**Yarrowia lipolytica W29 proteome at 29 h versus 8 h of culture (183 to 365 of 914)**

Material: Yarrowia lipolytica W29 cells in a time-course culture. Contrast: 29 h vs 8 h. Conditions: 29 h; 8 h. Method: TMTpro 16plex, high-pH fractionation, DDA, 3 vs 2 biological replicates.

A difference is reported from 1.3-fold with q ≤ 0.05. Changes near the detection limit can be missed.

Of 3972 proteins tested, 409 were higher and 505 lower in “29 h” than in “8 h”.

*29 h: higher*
gene_or_accession	protein_name	fold_change	replicates_agreeing	q
YALI_ATCC20460_E005220.1	Note:Similar to SOR1 Sorbitol dehydrogenase 1 (Saccharomyces cerevisiae (strain ATCC 204508 / S288c))	1.8x	3/3	0.004
YALI_ATCC20460_F011380.1	Note:Similar to ypt5 GTP-binding protein ypt5 (Schizosaccharomyces pombe (strain 972 / ATCC 24843))	1.8x	3/3	0.005
YALI_ATCC20460_A002140.1	Note:Similar to xanA Alpha-ketoglutarate-dependent xanthine dioxygenase xanA (Emericella nidulans)	1.8x	3/3	0.02
YALI_ATCC20460_B005400.1	Note:Similar to B13O8.080 Mitochondrial import protein 1 (Neurospora crassa (strain ATCC 24698 / 74-OR23-1A / CBS 708.71 / DSM 1257 / FGSC 987))	1.8x	3/3	0.03
YALI_ATCC20460_E003080.1	Note:Similar to aspC Probable aspartate/prephenate aminotransferase (Aquifex aeolicus (strain VF5))	1.8x	3/3	0.006
YALI_ATCC20460_E001750.1	Note:Similar to YJR124C Uncharacterized membrane protein YJR124C (Saccharomyces cerevisiae (strain ATCC 204508 / S288c))	1.8x	3/3	0.01
YALI_ATCC20460_A003960.1	Note:Similar to RNASEH1 Ribonuclease H1 (Homo sapiens)	1.8x	3/3	0.02
YALI_ATCC20460_E005080.1	Note:Similar to trs85-1 Transport protein particle subunit trs85-1 (Schizosaccharomyces pombe (strain 972 / ATCC 24843))	1.8x	3/3	0.01
YALI_ATCC20460_F002520.1	Note:Similar to CRP1 Cruciform DNA-recognizing protein 1 (Saccharomyces cerevisiae (strain RM11-1a))	1.8x	3/3	0.005
YALI_ATCC20460_E013520.1	Note:Similar to GDE1 Glycerophosphocholine phosphodiesterase GDE1 (Candida albicans (strain SC5314 / ATCC MYA-2876))	1.8x	3/3	0.03
YALI_ATCC20460_E005210.1	Note:Similar to choC Phosphatidyl-N-methylethanolamine N-methyltransferase (Emericella nidulans (strain FGSC A4 / ATCC 38163 / CBS 112.46 / NRRL 194 / M139))	1.8x	3/3	0.009
YALI_ATCC20460_C001300.1	Note:Similar to 17.8 kDa class I heat shock protein (Daucus carota)	1.8x	3/3	0.004
YALI_ATCC20460_A005850.1	Note:Similar to CPY1 Carboxypeptidase Y (Candida albicans)	1.8x	3/3	0.008
YALI_ATCC20460_C000690.1	Note:Similar to SPAC57A7.05 Uncharacterized protein C57A7.05 (Schizosaccharomyces pombe (strain 972 / ATCC 24843))	1.8x	3/3	0.02
YALI_ATCC20460_B009280.1	Note:Similar to MSB3 GTPase-activating protein GYP3 (Saccharomyces cerevisiae (strain ATCC 204508 / S288c))	1.8x	3/3	0.02
YALI_ATCC20460_B004430.1	Note:Similar to egc1 Glucosylceramidase (Aspergillus fumigatus)	1.8x	3/3	0.007
YALI_ATCC20460_A000170.1	Note:Protein of unknown function	1.8x	3/3	0.02
YALI_ATCC20460_F012970.1	Note:Protein of unknown function	1.8x	3/3	0.008
ATG17	Note:Similar to ATG17 Autophagy-related protein 17 (Yarrowia lipolytica (strain CLIB 122 / E 150))	1.8x	3/3	0.03
YALI_ATCC20460_D003290.1	Note:Similar to dgat1 Diacylglycerol O-acyltransferase 1 (Dictyostelium discoideum)	1.8x	3/3	0.01
YALI_ATCC20460_C008180.1	Note:Similar to Ano10 Anoctamin-10 (Mus musculus)	1.8x	3/3	0.005
YALI_ATCC20460_D008400.1	Note:Protein of unknown function	1.8x	3/3	0.04
YALI_ATCC20460_A003500.1	Note:Protein of unknown function	1.7x	3/3	0.03
YALI_ATCC20460_A000050.1	Note:Protein of unknown function	1.7x	3/3	0.02
X325	Note:Similar to X325 Lytic polysaccharide monooxygenase-like protein X325 (Yarrowia lipolytica (strain CLIB 122 / E 150))	1.7x	3/3	0.006
YALI_ATCC20460_F007830.1	Note:Similar to SPAC23C11.06c Uncharacterized protein C23C11.06c (Schizosaccharomyces pombe (strain 972 / ATCC 24843))	1.7x	3/3	0.005
YALI_ATCC20460_F008190.1	Note:Similar to HEM15 Ferrochelatase, mitochondrial (Saccharomyces cerevisiae (strain ATCC 204508 / S288c))	1.7x	3/3	0.01
YALI_ATCC20460_F012160.1	Note:Similar to MSB1 Morphogenesis-related protein MSB1 (Saccharomyces cerevisiae (strain ATCC 204508 / S288c))	1.7x	3/3	0.02
YALI_ATCC20460_C004790.1	Note:Similar to IPP1 Inorganic pyrophosphatase (Saccharomyces cerevisiae (strain ATCC 204508 / S288c))	1.7x	3/3	0.008
COA3	Note:Similar to COA3 Cytochrome c oxidase assembly factor 3, mitochondrial (Yarrowia lipolytica (strain CLIB 122 / E 150))	1.7x	3/3	0.02
YALI_ATCC20460_B004450.1	Note:Protein of unknown function	1.7x	3/3	0.02
YALI_ATCC20460_E009420.1	Note:Similar to rho1 GTP-binding protein rho1 (Schizosaccharomyces pombe (strain 972 / ATCC 24843))	1.7x	3/3	0.004
YALI_ATCC20460_E005590.1	Note:Similar to YPR003C Putative sulfate transporter YPR003C (Saccharomyces cerevisiae (strain ATCC 204508 / S288c))	1.7x	3/3	0.008
YALI_ATCC20460_A001990.1	Note:Similar to MNT1 Glycolipid 2-alpha-mannosyltransferase 1 (Candida albicans (strain SC5314 / ATCC MYA-2876))	1.7x	3/3	0.02
YALI_ATCC20460_D003180.1	Note:Protein of unknown function	1.7x	3/3	0.01
YALI_ATCC20460_D004090.1	Note:Similar to AOX Alternative oxidase, mitochondrial (Yarrowia lipolytica (strain CLIB 122 / E 150))	1.7x	3/3	0.007
YALI_ATCC20460_F005040.1	Note:Similar to SPBC19C2.15c Probable very-long-chain (3R)-3-hydroxyacyl-CoA dehydratase (Schizosaccharomyces pombe (strain 972 / ATCC 24843))	1.7x	3/3	0.02
YALI_ATCC20460_F002810.1	Note:Similar to LAG1 Sphingosine N-acyltransferase LAG1 (Saccharomyces cerevisiae (strain YJM789))	1.7x	3/3	0.01
YPI1	Note:Similar to YPI1 Type 1 phosphatases regulator YPI1 (Yarrowia lipolytica (strain CLIB 122 / E 150))	1.7x	3/3	0.01
YALI_ATCC20460_E007010.1	Note:Similar to GAB1 GPI transamidase component GAB1 (Saccharomyces cerevisiae (strain ATCC 204508 / S288c))	1.7x	3/3	0.02
YALI_ATCC20460_A005110.4	Note:Protein of unknown function	1.7x	3/3	0.007
YALI_ATCC20460_A002920.1	Note:Similar to FIL1 Guanine nucleotide-binding protein alpha-3 subunit (Ustilago hordei)	1.7x	3/3	0.006
YALI_ATCC20460_C005650.1	Note:Protein of unknown function	1.7x	3/3	0.01
YALI_ATCC20460_A001180.1	Note:Protein of unknown function	1.7x	3/3	0.02
YALI_ATCC20460_B007070.1	Note:Similar to ERV14 ER-derived vesicles protein ERV14 (Saccharomyces cerevisiae (strain ATCC 204508 / S288c))	1.7x	3/3	0.01
YALI_ATCC20460_E010000.1	Note:Protein of unknown function	1.7x	3/3	0.02
YALI_ATCC20460_D005100.1	Note:Similar to CTR86 Ataxin-10 homolog (Eremothecium gossypii (strain ATCC 10895 / CBS 109.51 / FGSC 9923 / NRRL Y-1056))	1.7x	3/3	0.03
YALI_ATCC20460_E008060.1	Note:Similar to YCR061W Uncharacterized membrane protein YCR061W (Saccharomyces cerevisiae (strain ATCC 204508 / S288c))	1.7x	3/3	0.02
YALI_ATCC20460_A005910.1	Note:Similar to PTM1 Membrane protein PTM1 (Saccharomyces cerevisiae (strain YJM789))	1.7x	3/3	0.01
YALI_ATCC20460_E005990.1	Note:Protein of unknown function	1.7x	3/3	0.01
YALI_ATCC20460_A005210.1	Note:Similar to ycjY Uncharacterized protein YcjY (Escherichia coli (strain K12))	1.7x	3/3	0.01
YALI_ATCC20460_B007440.1	Note:Protein of unknown function	1.7x	3/3	0.03
YALI_ATCC20460_F007810.1	Note:Protein of unknown function	1.7x	3/3	0.008
YALI_ATCC20460_A004310.1	Note:Protein of unknown function	1.7x	3/3	0.03
YALI_ATCC20460_C004350.1	Note:Protein of unknown function	1.7x	3/3	0.009
YALI_ATCC20460_B002240.1	Note:Similar to TDA3 Putative oxidoreductase TDA3 (Saccharomyces cerevisiae (strain ATCC 204508 / S288c))	1.7x	3/3	0.01
YALI_ATCC20460_E001990.1	Note:Protein of unknown function	1.7x	3/3	0.007
YALI_ATCC20460_D001810.1	Note:Similar to SPAC17C9.06 SAM50-like protein SPAC17C9.06 (Schizosaccharomyces pombe (strain 972 / ATCC 24843))	1.7x	3/3	0.007
YALI_ATCC20460_C008060.1	Note:Protein of unknown function	1.7x	3/3	0.04
YALI_ATCC20460_D003870.1	Note:Protein of unknown function	1.7x	3/3	0.01
YALI_ATCC20460_E012350.1	Note:Protein of unknown function	1.7x	3/3	0.03
YALI_ATCC20460_D002430.1	Note:Protein of unknown function	1.6x	3/3	0.01
YALI_ATCC20460_F006630.1	Note:Protein of unknown function	1.6x	3/3	0.03
YALI_ATCC20460_E010510.1	Note:Protein of unknown function	1.6x	3/3	0.01
YALI_ATCC20460_A002080.1	Note:Similar to YALI0A06787g Very-long-chain 3-oxoacyl-CoA reductase (Yarrowia lipolytica (strain CLIB 122 / E 150))	1.6x	3/3	0.008
YALI_ATCC20460_B000180.1	Note:Similar to ALY2 Arrestin-related trafficking adapter 3 (Saccharomyces cerevisiae (strain ATCC 204508 / S288c))	1.6x	3/3	0.04
YALI_ATCC20460_F012250.1	Note:Similar to SPAC4H3.07c Putative thiosulfate sulfurtransferase, mitochondrial (Schizosaccharomyces pombe (strain 972 / ATCC 24843))	1.6x	3/3	0.03
YALI_ATCC20460_D004400.1	Note:Protein of unknown function	1.6x	3/3	0.006
YALI_ATCC20460_C005280.1	Note:Protein of unknown function	1.6x	3/3	0.008
YALI_ATCC20460_A006300.1	Note:Similar to YJR096W Uncharacterized oxidoreductase YJR096W (Saccharomyces cerevisiae (strain ATCC 204508 / S288c))	1.6x	3/3	0.006
YALI_ATCC20460_C005480.1	Note:Similar to vps66 Putative lysophosphatidic acid:oleoyl-CoA acyltransferase (Schizosaccharomyces pombe (strain 972 / ATCC 24843))	1.6x	3/3	0.01
YALI_ATCC20460_F010800.1	Note:Similar to rnhA Ribonuclease H (Clostridium botulinum (strain ATCC 19397 / Type A))	1.6x	3/3	0.02
YALI_ATCC20460_F008330.1	Note:Similar to YSC84 Protein YSC84 (Saccharomyces cerevisiae (strain ATCC 204508 / S288c))	1.6x	3/3	0.009
YALI_ATCC20460_D008800.1	Note:Similar to PD_1892 Probable transporter PD_1892 (Xylella fastidiosa (strain Temecula1 / ATCC 700964))	1.6x	3/3	0.03
YALI_ATCC20460_F009700.1	Note:Similar to vsb1 Vacuolar basic amino acid transporter vsb1 (Schizosaccharomyces pombe (strain 972 / ATCC 24843))	1.6x	3/3	0.02
YALI_ATCC20460_F010170.1	Note:Protein of unknown function	1.6x	3/3	0.009
YALI_ATCC20460_D004070.1	Note:Similar to SPAC15E1.02c UPF0591 membrane protein C15E1.02c (Schizosaccharomyces pombe (strain 972 / ATCC 24843))	1.6x	3/3	0.02
YALI_ATCC20460_B007390.1	Note:Similar to ATX1 Copper chaperone ATX1 (Saccharomyces cerevisiae (strain ATCC 204508 / S288c))	1.6x	3/3	0.01
YALI_ATCC20460_E005560.1	Note:Similar to notR' ATP-dependent kinase-like protein notR' (Aspergillus versicolor)	1.6x	3/3	0.02
YALI_ATCC20460_C008990.1	Note:Protein of unknown function	1.6x	3/3	0.03
YALI_ATCC20460_D009210.1	Note:Similar to YBR287W Uncharacterized transporter YBR287W (Saccharomyces cerevisiae (strain ATCC 204508 / S288c))	1.6x	3/3	0.03
YALI_ATCC20460_F007630.1	Note:Protein of unknown function	1.6x	3/3	0.04
YALI_ATCC20460_F001290.1	Note:Similar to CST26 2-acyl-1-lysophosphatidylinositol acyltransferase (Saccharomyces cerevisiae (strain ATCC 204508 / S288c))	1.6x	3/3	0.01
YALI_ATCC20460_A004400.1	Note:Similar to SCC2 Sister chromatid cohesion protein 2 (Eremothecium gossypii (strain ATCC 10895 / CBS 109.51 / FGSC 9923 / NRRL Y-1056))	1.6x	3/3	0.02
YALI_ATCC20460_E001940.1	Note:Similar to lvs1 Beige protein homolog 1 (Schizosaccharomyces pombe (strain 972 / ATCC 24843))	1.6x	3/3	0.02
YALI_ATCC20460_F000980.1	Note:Protein of unknown function	1.6x	3/3	0.006
YALI_ATCC20460_E000960.1	Note:Protein of unknown function	1.6x	3/3	0.02
YALI_ATCC20460_F005400.1	Note:Protein of unknown function	1.6x	3/3	0.02
YALI_ATCC20460_F000880.1	Note:Similar to MDM1 Structural protein MDM1 (Saccharomyces cerevisiae (strain ATCC 204508 / S288c))	1.6x	3/3	0.02
YALI_ATCC20460_F007560.1	Note:Protein of unknown function	1.6x	3/3	0.02
YALI_ATCC20460_B008950.1	Note:Similar to PMA1 Plasma membrane ATPase 1 (Saccharomyces cerevisiae (strain ATCC 204508 / S288c))	1.6x	3/3	0.006

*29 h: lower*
gene_or_accession	description	fold_change	replicates_agreeing	q
YALI_ATCC20460_C009320.1	Note:Similar to snz1 Probable pyridoxal 5'-phosphate synthase subunit PDX1 (Schizosaccharomyces pombe (strain 972 / ATCC 24843))	2.1x	3/3	0.002
ADI1	Note:Similar to ADI1 Acireductone dioxygenase (Yarrowia lipolytica (strain CLIB 122 / E 150))	2.1x	3/3	0.005
YALI_ATCC20460_A006940.1	Note:Similar to HSA1 Heat shock protein 70 1 (Pichia angusta)	2x	3/3	0.005
ERG6	Note:Similar to ERG6 Sterol 24-C-methyltransferase (Yarrowia lipolytica (strain CLIB 122 / E 150))	2x	3/3	0.002
YALI_ATCC20460_E007600.1	Note:Similar to aq_928 Uncharacterized protein aq_928 (Aquifex aeolicus (strain VF5))	2x	3/3	0.004
YALI_ATCC20460_B006000.1	Note:Similar to RPL11 Large ribosomal subunit protein uL5 (Eremothecium gossypii (strain ATCC 10895 / CBS 109.51 / FGSC 9923 / NRRL Y-1056))	2x	3/3	0.002
YALI_ATCC20460_E010200.1	Note:Similar to TRM112 Multifunctional methyltransferase subunit TRM112 (Saccharomyces cerevisiae (strain ATCC 204508 / S288c))	2x	3/3	0.01
YALI_ATCC20460_E014390.1	Note:Similar to crp-6 Small ribosomal subunit protein eS27 (Neurospora crassa (strain ATCC 24698 / 74-OR23-1A / CBS 708.71 / DSM 1257 / FGSC 987))	2x	3/3	0.003
YALI_ATCC20460_E008350.1	Note:Similar to 4CL1 4-coumarate--CoA ligase 1 (Solanum tuberosum)	2x	3/3	0.01
YALI_ATCC20460_D002860.1	Note:Similar to GRP2 Putative NADPH-dependent methylglyoxal reductase GRP2 (Candida albicans (strain SC5314 / ATCC MYA-2876))	2x	3/3	0.008
YALI_ATCC20460_D008990.1	Note:Similar to MRPL19 Large ribosomal subunit protein uL11m (Saccharomyces cerevisiae (strain ATCC 204508 / S288c))	2x	3/3	0.008
YALI_ATCC20460_E004200.1	Note:Similar to COX6 Cytochrome c oxidase subunit 6, mitochondrial (Saccharomyces cerevisiae (strain ATCC 204508 / S288c))	2x	3/3	0.004
LSM5	Note:Similar to lsm5 U6 snRNA-associated Sm-like protein LSm5 (Schizosaccharomyces pombe (strain 972 / ATCC 24843))	1.9x	3/3	0.02
YALI_ATCC20460_B005510.1	Note:Similar to L-sorbose 1-dehydrogenase (Gluconobacter oxydans)	1.9x	3/3	0.004
YALI_ATCC20460_F001400.1	Note:Similar to COX13 Cytochrome c oxidase subunit 13, mitochondrial (Saccharomyces cerevisiae (strain ATCC 204508 / S288c))	1.9x	3/3	0.003
YALI_ATCC20460_F006710.1	Note:Similar to BOL3 BolA-like protein 3 (Saccharomyces cerevisiae (strain ATCC 204508 / S288c))	1.9x	3/3	0.01
YALI_ATCC20460_A001950.1	Note:Protein of unknown function	1.9x	3/3	0.005
YTM1	Note:Similar to YTM1 Ribosome biogenesis protein YTM1 (Yarrowia lipolytica (strain CLIB 122 / E 150))	1.9x	3/3	0.005
YALI_ATCC20460_D005730.1	Note:Similar to RPL12 Large ribosomal subunit protein uL11 (Candida albicans (strain SC5314 / ATCC MYA-2876))	1.9x	3/3	0.005
YALI_ATCC20460_C001090.1	Note:Protein of unknown function	1.9x	3/3	0.01
YALI_ATCC20460_F008960.1	Note:Similar to GRX5 Monothiol glutaredoxin-5, mitochondrial (Lachancea kluyveri)	1.9x	3/3	0.005
YALI_ATCC20460_B004700.1	Note:Protein of unknown function	1.9x	3/3	0.03
YALI_ATCC20460_E005910.1	Note:Protein of unknown function	1.9x	3/3	0.009
YALI_ATCC20460_E001910.1	Note:Similar to YNL040W Putative alanyl-tRNA editing protein alaX (Saccharomyces cerevisiae (strain ATCC 204508 / S288c))	1.9x	3/3	0.008
TIF34	Note:Similar to TIF34 Eukaryotic translation initiation factor 3 subunit I (Yarrowia lipolytica (strain CLIB 122 / E 150))	1.9x	3/3	0.003
YALI_ATCC20460_D007880.1	Note:Protein of unknown function	1.9x	3/3	0.01
ALK2	Note:Similar to CYP52A13 Cytochrome P450 52A13 (Debaryomyces hansenii)	1.9x	3/3	0.01
YALI_ATCC20460_E004010.1	Note:Similar to MRPS16 Small ribosomal subunit protein bS16m (Saccharomyces cerevisiae (strain ATCC 204508 / S288c))	1.9x	3/3	0.01
YALI_ATCC20460_F007840.1	Note:Similar to Y53F4B.39 Beta-lactamase-like protein 2 homolog (Caenorhabditis elegans)	1.9x	3/3	0.01
YALI_ATCC20460_B005570.1	Note:Similar to RPP0 Large ribosomal subunit protein uL10 (Saccharomyces cerevisiae (strain ATCC 204508 / S288c))	1.9x	3/3	0.004
YALI_ATCC20460_E002900.1	Note:Similar to POX2 Acyl-coenzyme A oxidase 2 (Yarrowia lipolytica (strain CLIB 122 / E 150))	1.9x	3/3	0.008
YALI_ATCC20460_B000530.1	Note:Similar to LEU1 3-isopropylmalate dehydratase (Saccharomyces cerevisiae (strain ATCC 204508 / S288c))	1.9x	3/3	0.006
YALI_ATCC20460_D005070.1	Note:Similar to LYRM4 LYR motif-containing protein 4 (Bos taurus)	1.9x	3/3	0.004
YALI_ATCC20460_D002300.1	Note:Similar to rps-14 Small ribosomal subunit protein uS11 (Caenorhabditis elegans)	1.9x	3/3	0.005
YALI_ATCC20460_F011310.1	Note:Similar to hapE 4-hydroxyacetophenone monooxygenase (Pseudomonas fluorescens)	1.9x	3/3	0.008
YALI_ATCC20460_A000440.1	Note:Similar to MET1 Uroporphyrinogen-III C-methyltransferase (Saccharomyces cerevisiae (strain ATCC 204508 / S288c))	1.9x	3/3	0.008
YALI_ATCC20460_E010810.1	Note:Similar to tad3 tRNA-specific adenosine deaminase subunit tad3 (Schizosaccharomyces pombe (strain 972 / ATCC 24843))	1.8x	3/3	0.01
MEU1	Note:Similar to MEU1 S-methyl-5'-thioadenosine phosphorylase (Yarrowia lipolytica (strain CLIB 122 / E 150))	1.8x	3/3	0.004
YALI_ATCC20460_D008440.1	Note:Similar to RPS18 Small ribosomal subunit protein uS13 (Candida albicans (strain SC5314 / ATCC MYA-2876))	1.8x	3/3	0.006
ACO4	Note:Similar to POX2 Acyl-coenzyme A oxidase 2 (Yarrowia lipolytica (strain CLIB 122 / E 150))	1.8x	3/3	0.02
MHR1	Note:Similar to MHR1 Large ribosomal subunit protein mL67 (Yarrowia lipolytica (strain CLIB 122 / E 150))	1.8x	3/3	0.01
RPB5	Note:Similar to RPB5 DNA-directed RNA polymerases I, II, and III subunit RPABC1 (Yarrowia lipolytica (strain CLIB 122 / E 150))	1.8x	3/3	0.01
YALI_ATCC20460_F001980.1	Note:Similar to SPAC922.07c Putative aldehyde dehydrogenase-like protein C922.07c (Schizosaccharomyces pombe (strain 972 / ATCC 24843))	1.8x	3/3	0.004
YALI_ATCC20460_E000290.1	Note:Similar to RPL14B Large ribosomal subunit protein eL14B (Saccharomyces cerevisiae (strain ATCC 204508 / S288c))	1.8x	3/3	0.007
YALI_ATCC20460_E008110.1	Note:Similar to COX4 Cytochrome c oxidase subunit 4, mitochondrial (Saccharomyces cerevisiae (strain ATCC 204508 / S288c))	1.8x	3/3	0.01
UBC2	Note:Similar to UBC2 Ubiquitin-conjugating enzyme E2 2 (Yarrowia lipolytica (strain CLIB 122 / E 150))	1.8x	3/3	0.02
YALI_ATCC20460_C002520.1	Note:Similar to ecdD Major facilitator-type transporter ecdD (Aspergillus rugulosus)	1.8x	3/3	0.006
YALI_ATCC20460_B003480.1	Note:Similar to mrpl20 Large ribosomal subunit protein mL58 (Neurospora crassa (strain ATCC 24698 / 74-OR23-1A / CBS 708.71 / DSM 1257 / FGSC 987))	1.8x	3/3	0.02
YALI_ATCC20460_D002840.1	Note:Similar to TMA46 Translation machinery-associated protein 46 (Saccharomyces cerevisiae (strain ATCC 204508 / S288c))	1.8x	3/3	0.004
YALI_ATCC20460_E008430.1	Note:Similar to RPS20 Small ribosomal subunit protein uS10 (Candida albicans (strain SC5314 / ATCC MYA-2876))	1.8x	3/3	0.007
YALI_ATCC20460_D005670.1	Note:Similar to RPS24A Small ribosomal subunit protein eS24A (Saccharomyces cerevisiae (strain ATCC 204508 / S288c))	1.8x	3/3	0.008
YALI_ATCC20460_F011330.1	Note:Similar to KIP2 Kinesin-like protein KIP2 (Eremothecium gossypii (strain ATCC 10895 / CBS 109.51 / FGSC 9923 / NRRL Y-1056))	1.8x	3/3	0.01
YALI_ATCC20460_D004230.1	Note:Similar to RPL23A Large ribosomal subunit protein uL14 (Candida albicans (strain SC5314 / ATCC MYA-2876))	1.8x	3/3	0.006
YALI_ATCC20460_E009200.1	Note:Similar to SPAC13C5.04 Putative glutamine amidotransferase-like protein C13C5.04 (Schizosaccharomyces pombe (strain 972 / ATCC 24843))	1.8x	3/3	0.005
YALI_ATCC20460_F002740.1	Note:Similar to SPAP8A3.06 Splicing factor U2AF 23 kDa subunit (Schizosaccharomyces pombe (strain 972 / ATCC 24843))	1.8x	3/3	0.02
DED1	Note:Similar to DED1 ATP-dependent RNA helicase DED1 (Yarrowia lipolytica (strain CLIB 122 / E 150))	1.8x	3/3	0.005
YALI_ATCC20460_C002690.1	Note:Similar to RPL4B Large ribosomal subunit protein uL4 (Candida albicans (strain SC5314 / ATCC MYA-2876))	1.8x	3/3	0.005
YALI_ATCC20460_F003840.1	Note:Protein of unknown function	1.7x	3/3	0.006
YALI_ATCC20460_F012680.1	Note:Similar to mug14 Meiotically up-regulated gene 14 protein (Schizosaccharomyces pombe (strain 972 / ATCC 24843))	1.7x	3/3	0.01
YALI_ATCC20460_F012010.1	Note:Protein of unknown function	1.7x	3/3	0.01
YALI_ATCC20460_B001960.1	Note:Similar to LAP1 Leucine aminopeptidase 1 (Leptosphaeria maculans (strain JN3 / isolate v23.1.3 / race Av1-4-5-6-7-8))	1.7x	3/3	0.01
YALI_ATCC20460_E007890.1	Note:Similar to ampp Probable Xaa-Pro aminopeptidase P (Neurospora crassa (strain ATCC 24698 / 74-OR23-1A / CBS 708.71 / DSM 1257 / FGSC 987))	1.7x	3/3	0.005
YALI_ATCC20460_F007330.1	Note:Protein of unknown function	1.7x	3/3	0.006
YALI_ATCC20460_F005260.1	Note:Similar to URH2 Probable uridine nucleosidase 2 (Arabidopsis thaliana)	1.7x	3/3	0.007
YALI_ATCC20460_C005750.1	Note:Similar to CIR2 Probable electron transfer flavoprotein-ubiquinone oxidoreductase, mitochondrial (Saccharomyces cerevisiae (strain ATCC 204508 / S288c))	1.7x	3/3	0.01
YALI_ATCC20460_E009320.1	Note:Similar to OSH3 Oxysterol-binding protein homolog 3 (Saccharomyces cerevisiae (strain ATCC 204508 / S288c))	1.7x	3/3	0.006
YALI_ATCC20460_B007050.1	Note:Protein of unknown function	1.7x	3/3	0.02
TRM82	Note:Similar to TRM82 tRNA (guanine-N(7)-)-methyltransferase non-catalytic subunit TRM82 (Yarrowia lipolytica (strain CLIB 122 / E 150))	1.7x	3/3	0.005
YALI_ATCC20460_F004400.1	Note:Similar to DAO1 D-amino-acid oxidase (Candida boidinii)	1.7x	3/3	0.008
YALI_ATCC20460_F000370.1	Note:Similar to YDJ1 Mitochondrial protein import protein MAS5 (Saccharomyces cerevisiae (strain ATCC 204508 / S288c))	1.7x	3/3	0.007
YALI_ATCC20460_E000180.1	Note:Protein of unknown function	1.7x	3/3	0.01
RSM25	Note:Similar to RSM25 Small ribosomal subunit protein mS23 (Yarrowia lipolytica (strain CLIB 122 / E 150))	1.7x	3/3	0.005
YALI_ATCC20460_D009560.1		1.7x	3/3	0.005
YALI_ATCC20460_F012650.1	Note:Similar to tropI Hydrolase tropI (Talaromyces stipitatus (strain ATCC 10500 / CBS 375.48 / QM 6759 / NRRL 1006))	1.7x	3/3	0.005
LIP3	Note:Similar to LIP3 Lipase 3 (Yarrowia lipolytica (strain CLIB 122 / E 150))	1.7x	3/3	0.009
YALI_ATCC20460_E011680.1	Note:Protein of unknown function	1.7x	3/3	0.01
YALI_ATCC20460_E010210.1	Note:Similar to F46B6.12 UPF0587 protein F46B6.12 (Caenorhabditis elegans)	1.7x	3/3	0.02
YALI_ATCC20460_A000100.1	Note:Similar to RBG1 Ribosome-interacting GTPase 1 (Saccharomyces cerevisiae (strain ATCC 204508 / S288c))	1.7x	3/3	0.007
YALI_ATCC20460_E003990.1	Note:Similar to gdh-1 NAD-specific glutamate dehydrogenase (Neurospora crassa (strain ATCC 24698 / 74-OR23-1A / CBS 708.71 / DSM 1257 / FGSC 987))	1.7x	3/3	0.01
YALI_ATCC20460_D011300.1	Note:Similar to YNL011C Uncharacterized protein YNL011C (Saccharomyces cerevisiae (strain ATCC 204508 / S288c))	1.7x	3/3	0.04
YALI_ATCC20460_E008730.1	Note:Similar to CYB2 L-lactate dehydrogenase (cytochrome) (Wickerhamomyces anomalus)	1.7x	3/3	0.007
YALI_ATCC20460_F001780.1	Note:Similar to IDI1 Isopentenyl-diphosphate delta-isomerase IDI1 (Gibberella zeae (strain ATCC MYA-4620 / CBS 123657 / FGSC 9075 / NRRL 31084 / PH-1))	1.7x	3/3	0.008
YALI_ATCC20460_F001070.1	Note:Similar to SU2 Eukaryotic peptide chain release factor subunit 1 (Podospora anserina)	1.7x	3/3	0.005
DBP2	Note:Similar to DBP2 ATP-dependent RNA helicase DBP2 (Yarrowia lipolytica (strain CLIB 122 / E 150))	1.7x	3/3	0.005
YALI_ATCC20460_E000450.1	Note:Protein of unknown function	1.7x	3/3	0.01
YALI_ATCC20460_F002670.1	Note:Similar to RPS12 Small ribosomal subunit protein eS12 (Candida albicans (strain SC5314 / ATCC MYA-2876))	1.7x	3/3	0.008
YALI_ATCC20460_F002380.1	Note:Similar to RPL21B Large ribosomal subunit protein eL21B (Saccharomyces cerevisiae (strain ATCC 204508 / S288c))	1.7x	3/3	0.005
YALI_ATCC20460_E005870.1	Note:Similar to MRPS18 Small ribosomal subunit protein uS11m (Saccharomyces cerevisiae (strain ATCC 204508 / S288c))	1.7x	3/3	0.007
YALI_ATCC20460_B002200.1	Note:Protein of unknown function	1.7x	3/3	0.02
YALI_ATCC20460_D005700.1	Note:Similar to RPS21B Small ribosomal subunit protein eS21 (Candida albicans (strain SC5314 / ATCC MYA-2876))	1.7x	3/3	0.01
YALI_ATCC20460_F002960.1	Note:Protein of unknown function	1.7x	3/3	0.01
YALI_ATCC20460_F006240.1	Note:Similar to YALI0F14839g Eukaryotic translation initiation factor 3 subunit D (Yarrowia lipolytica (strain CLIB 122 / E 150))	1.7x	3/3	0.005